ACO1 (Aconitate hydratase 1) in Arabidopsis thaliana

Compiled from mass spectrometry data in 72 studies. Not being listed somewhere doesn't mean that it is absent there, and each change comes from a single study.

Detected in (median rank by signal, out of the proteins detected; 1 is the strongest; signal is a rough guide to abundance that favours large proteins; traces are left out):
* leaf epidermis (Arabidopsis thaliana with Fusarium graminearum) — no. 52 of 3600 (1 study)
* leaf epidermis — no. 62 of 3700 (1 study)
* cell suspension culture — no. 150 of 4800 (1 study)
* cultured cells — no. 180 of 3500 (3 studies, 100 to 920)
* root — no. 220 of 4800 (7 studies, 45 to 580)
* dry seed — no. 170 of 2800 (1 study)
* seed — no. 140 of 1400 (3 studies, 91 to 200)
* shoot — no. 240 of 4400 (5 studies, 82 to 1100)
* whole plant — no. 340 of 4600 (5 studies, 150 to 3500)
* rosette — no. 330 of 3100 (4 studies, 140 to 870)
* seedling — no. 400 of 3800 (19 studies, middle half 210 to 490)
* seedling (Arabidopsis thaliana with Actinacidiphila cocklensis) — no. 340 of 2400 (1 study)
* seedling (Arabidopsis thaliana with Actinacidiphila bryophytorum) — no. 400 of 2400 (1 study)
* leaf — no. 460 of 2100 (17 studies, middle half 400 to 540)
* mature pollen — no. 710 of 3700 (1 study)
* embryo — no. 600 of 1900 (1 study)

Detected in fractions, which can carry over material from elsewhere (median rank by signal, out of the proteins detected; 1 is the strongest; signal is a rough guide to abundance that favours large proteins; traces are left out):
* hypocotyl, cytosol — no. 55 of 2900 (1 study)
* leaf, apoplastic fluid — no. 68 of 1300 (1 study)
* leaf apoplast, apoplastic fluid (Arabidopsis thaliana with Albugo laibachii) — no. 120 of 2000 (1 study)
* cotyledon, soluble fraction — no. 130 of 1800 (1 study)
* leaf apoplast, apoplastic fluid — no. 170 of 1800 (1 study)
* leaf, membranes — no. 190 of 2000 (2 studies, 130 to 250)
* leaf apoplast, apoplastic fluid (Arabidopsis thaliana with Albugo candida) — no. 250 of 2000 (1 study)
* seed, monosomes — no. 490 of 6300 (1 study)
* cell suspension culture, soluble fraction — no. 500 of 6000 (1 study)
* seed, polysomes — no. 780 of 5300 (1 study)
* inflorescence, nuclei-enriched extract — no. 690 of 3200 (1 study)

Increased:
* G. diazotrophicus PAL5 volatiles (21 days) vs no volatiles [roots of Arabidopsis thaliana seedlings]: 2.4-fold (n=3)
* 24 h white light vs 0 h (etiolated) [whole seedlings of Arabidopsis thaliana Col-0 grown 3 days in the dark]: 5.6-fold (n=3)
* 48 h white light vs 0 h (etiolated) [whole seedlings of Arabidopsis thaliana Col-0 grown 3 days in the dark]: 10-fold (n=3)
* 72 h white light vs 0 h (etiolated) [whole seedlings of Arabidopsis thaliana Col-0 grown 3 days in the dark]: 23-fold (n=3)
* 96 h white light vs 0 h (etiolated) [whole seedlings of Arabidopsis thaliana Col-0 grown 3 days in the dark]: 25-fold (n=3)
* lincomycin vs untreated, in Col-0 [6-day-old Arabidopsis thaliana Col-0 seedlings]: 1.6-fold (n=3)
* lincomycin vs untreated, in gun1-102 mutant [6-day-old Arabidopsis thaliana gun1-102 mutant seedlings]: 2.2-fold (n=3)
* var1-1 mutant vs wild type, under cold stress at 12 °C [whole Arabidopsis thaliana plants]: 1.6-fold (n=3)

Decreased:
* iron deficiency vs control [rosette leaves of hydroponically grown Arabidopsis thaliana Col-0 plants]: 8-fold (n=4)
* simultaneous copper and iron deficiency vs control [rosette leaves of hydroponically grown Arabidopsis thaliana Col-0 plants]: 11-fold (n=4)
* cold (5 °C, 7 days) in the dark vs 20 °C at standard light, both with dexamethasone [leaves of hydroponically grown Arabidopsis thaliana plants carrying dexamethasone-inducible Agrobacterium ipt (DEX:IPT)]: 4.4-fold
* 48 h vs 26 h after imbibition [seeds of Arabidopsis thaliana Col-0]: 2.5-fold (n=3)
* 72 h vs 48 h after imbibition [seeds of Arabidopsis thaliana Col-0]: 3-fold (n=3)

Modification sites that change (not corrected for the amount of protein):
* K692 ubiquitination (K-ε-GG) (Q42560): dexamethasone (10 µM, 6 h, VND7 induction) vs mock, in VND7-VP16-GR line [10-day-old Arabidopsis thaliana seedlings]: 2.1-fold lower (n=4)
* K76 ubiquitination (K-ε-GG) (Q42560): dexamethasone (10 µM, 6 h, VND7 induction) vs mock, in VND7-VP16-GR line [10-day-old Arabidopsis thaliana seedlings]: 1.5-fold lower (n=4)